Title: Compounds identified in wax moth larvae (Galleria mellonella) by LC-MS/MS

Larvae of the greater wax moth, sold as wax worms, were extracted with ethanol and analysed by reversed-phase LC-MS/MS in positive ion mode within a broad food survey. Names were assigned by matching fragment spectra to libraries, so the list is short and far from complete.

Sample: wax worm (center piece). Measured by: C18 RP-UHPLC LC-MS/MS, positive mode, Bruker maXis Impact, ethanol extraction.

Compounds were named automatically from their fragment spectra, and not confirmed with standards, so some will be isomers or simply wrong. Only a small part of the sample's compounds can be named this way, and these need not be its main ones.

DOPA
Glu-Tyr
Histidine
Phenylalanine
Riboflavin
Tryptophan
Tyrosine
Xanthurenic acid

DOPA, which insects make from tyrosine to harden and darken their cuticle and to produce melanin, was identified together with tyrosine itself. Xanthurenic acid, a tryptophan breakdown product in the insect pigment pathway, and the dipeptide Glu-Tyr also appear.